Title: XIRP2 – Xin actin-binding repeat-containing protein 2 in Homo sapiens

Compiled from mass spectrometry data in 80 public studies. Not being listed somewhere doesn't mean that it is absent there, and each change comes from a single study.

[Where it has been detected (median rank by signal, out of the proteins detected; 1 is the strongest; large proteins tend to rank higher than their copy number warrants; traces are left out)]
- type 2 skeletal muscle fibers — no. 84 of 1900 (1 study)
- type 1 skeletal muscle fibers — no. 99 of 1900 (1 study)
- muscle-tendon tissue — no. 280 of 3000 (1 study)
- heart left ventricle — no. 350 of 3100 (5 studies, 200 to 900)
- colon submucosa/wall — no. 500 of 3000 (1 study)
- interventricular septum — no. 690 of 5400 (1 study)
- NP/inner annulus fibrosus — no. 300 of 990 (1 study)
- soleus muscle — no. 760 of 4700 (2 studies, 650 to 880)
- hair shaft — no. 240 of 440 (1 study)
- left ventricle — no. 850 of 5000 (5 studies, 250 to 2700)
- skeletal muscle — no. 550 of 2000 (12 studies, middle half 290 to 1100)
- skeletal muscle fibers — no. 620 of 2400 (5 studies, 240 to 1800)
- EBC-1 cells — no. 1100 of 7100 (1 study)
- IMR-32 cells — no. 780 of 3200 (1 study)
- heart — no. 1300 of 4300 (2 studies, 920 to 1600)
- right atrial appendage — no. 1200 of 3900 (1 study)
- thyroid — no. 870 of 1900 (1 study)
- lymph node — no. 930 of 2000 (1 study)
- SEM cells — no. 1900 of 8100 (1 study)
- SCC61 cells — no. 1300 of 3300 (1 study)
- JSQ-3 cells — no. 1400 of 3300 (1 study)
- high-grade glioma — no. 1700 of 4600 (1 study)
- A549-ACE2 cells (Homo sapiens with Severe acute respiratory syndrome-related coronavirus) — no. 2200 of 5700 (1 study)
- A549-ACE2 cells (Homo sapiens with Severe acute respiratory syndrome coronavirus 2) — no. 2200 of 5700 (1 study)
- dermal lymphatic endothelial cells — no. 2000 of 4600 (1 study)
- MO3.13 cells — no. 1700 of 3100 (1 study)
- Ramos cells — no. 2600 of 6800 (1 study)
- myocardium — no. 1700 of 2800 (1 study)
- hCMEC/D3 cells — no. 2500 of 5500 (2 studies, 1800 to 3200)
- A549-ACE2 cells — no. 2600 of 5700 (1 study)
- iPSC-derived cardiomyocytes — no. 3600 of 11000 (1 study)
- platelets — no. 2000 of 3100 (1 study)
- left ventricle myocardium — no. 2000 of 2800 (1 study)
- umbilical vein endothelial cells — no. 2000 of 2900 (1 study)
- Caco-2 cells — no. 2500 of 4200 (1 study)
- SQ20B cells — no. 2200 of 3200 (1 study)
- dental pulp stem cells — no. 2700 of 4400 (1 study)
- SKOV3-IP1 cells — no. 3300 of 6300 (1 study)
- left atrium — no. 3300 of 5300 (1 study)
- right atrium — no. 3500 of 5300 (1 study)
- COR-L24 cells — no. 4600 of 8500 (1 study)
- dermal fibroblasts — no. 3800 of 5700 (1 study)
- HCT116 cells — no. 4300 of 7400 (1 study)
- colorectal tumor — no. 5100 of 10000 (1 study)
- SK-N-BE(2) cells (Homo sapiens with Human alphaherpesvirus 3) — no. 3900 of 5600 (1 study)
- cancer cell lines — no. 4500 of 7300 (1 study)
- TT cells — no. 4900 of 8100 (1 study)
- A-498 cells — no. 4800 of 7400 (1 study)
- LP-1 cells — no. 5100 of 8100 (1 study)
- gastric cancer cell lines — no. 4900 of 7500 (1 study)
- HEK293 cells — no. 5400 of 7700 (1 study)
- OPM-2 cells — no. 5700 of 8100 (1 study)
- Merkel cell carcinoma xenograft tumor (Homo sapiens with Mus musculus) — no. 6500 of 11000 (1 study)

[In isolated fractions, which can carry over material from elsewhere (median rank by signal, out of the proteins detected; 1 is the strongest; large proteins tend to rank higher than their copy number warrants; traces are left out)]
- NCI-H358 tumoroids, extracellular matrix extract — no. 120 of 2500 (1 study)
- neuroblastoma xenograft, plasma membrane — no. 1300 of 4400 (1 study)

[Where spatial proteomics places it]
- nucleus (UniProt gives cell junction) — NCI-H1975 cells
- proteasome (UniProt gives cell junction) — A549 cells

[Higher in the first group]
- day 43 vs day 0 of differentiation [human cerebral organoids derived from stem cells]: 1.4× (n=4)
- day 70 vs day 0 of differentiation [human cerebral organoids derived from stem cells]: 1.3× (n=4)
- venetoclax-azacitidine resistant subline vs parental [human HL-60 acute myeloid leukemia cells]: 4.1× (n=4)
- 9 days of differentiation vs undifferentiated iPSCs [human iPSC-derived NGN2-induced glial-free excitatory neurons (igNeurons) differentiated from iPSCs]: 8× (n=3)
- day 40 neurons vs undifferentiated iPSCs [human iPSC-derived NGN2-induced glial-free excitatory neurons (igNeurons) differentiated from iPSCs]: 2.8× (n=3)
- day 60 vs day 5 of maturation, wild type [human iPSC-derived cardiomyocytes]: quantified only in WT day 60 flat (n=3)
- day 7 of differentiation vs day 0 iPSCs [human Ff-I01 iPSCs differentiated into hepatocyte-like cells in 2D culture]: 3× (n=3)
- day 9 of differentiation vs day 0 iPSCs [human Ff-I01 iPSCs differentiated into hepatocyte-like cells in 2D culture]: 5.2× (n=3)
- day 11 of differentiation vs day 0 iPSCs [human Ff-I01 iPSCs differentiated into hepatocyte-like cells in 2D culture]: 4.6× (n=3)
- day 13 of differentiation vs day 0 iPSCs [human Ff-I01 iPSCs differentiated into hepatocyte-like cells in 2D culture]: 4.3× (n=3); this study has 2 more such comparisons
- differentiation day 2 (48 h) vs proliferating myoblasts (day -1) [immortalized human KM155C25 skeletal muscle satellite cells]: 1.8× (n=3)
- differentiation day 3 (72 h) vs proliferating myoblasts (day -1) [immortalized human KM155C25 skeletal muscle satellite cells]: 3.9× (n=3)
- differentiation day 4 (96 h) vs proliferating myoblasts (day -1) [immortalized human KM155C25 skeletal muscle satellite cells]: 5× (n=3)
- aortic valve stenosis vs mitral valve regurgitation [left ventricular myocardial tissue of human adults]: 1.7× (n=17)
- PMA (96 h) vs untreated [human MO3.13 oligodendroglial cell line]: quantified only in PMA 96 h (n=3)
- PMA vs untreated [human MO3.13 oligodendroglial cell line]: 7.7× (n=3)
- H2O2 (60 min) vs untreated [chromatin fraction of human U2OS cells]: 2.4× (n=4)

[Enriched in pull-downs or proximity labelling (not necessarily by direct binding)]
- BirA-alpha-catenin pull-down vs BirA empty vector [streptavidin pull-downs from human HLF hepatocellular carcinoma cells expressing doxycycline-induced BirA-tagged proteins]: quantified only in BirA-CTNNA1 (n=3)

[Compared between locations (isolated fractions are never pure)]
- type II vs type I fibers, before training [Homo sapiens skeletal muscle]: 1.8× higher (n=12)
- type II vs type I fibers, before training [Homo sapiens skeletal muscle]: 2.1× higher (n=12)

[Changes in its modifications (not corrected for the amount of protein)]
- S1629 phosphorylation (A4UGR9): advanced heart failure vs non-failing control [left ventricle myocardium of adult humans]: 2× higher (n=8)
- S2530 phosphorylation (A4UGR9): advanced heart failure vs non-failing control [left ventricle myocardium of adult humans]: quantified only in Heart failure (n=8)
- S2717 phosphorylation (A4UGR9): advanced heart failure vs non-failing control [left ventricle myocardium of adult humans]: 2.2× higher (n=8)
- S2873 phosphorylation (A4UGR9): advanced heart failure vs non-failing control [left ventricle myocardium of adult humans]: 1.9× higher (n=8)
- S621 phosphorylation (A4UGR9): advanced heart failure vs non-failing control [left ventricle myocardium of adult humans]: 2× higher (n=8)
- S868 phosphorylation (A4UGR9): advanced heart failure vs non-failing control [left ventricle myocardium of adult humans]: 2.6× higher (n=8)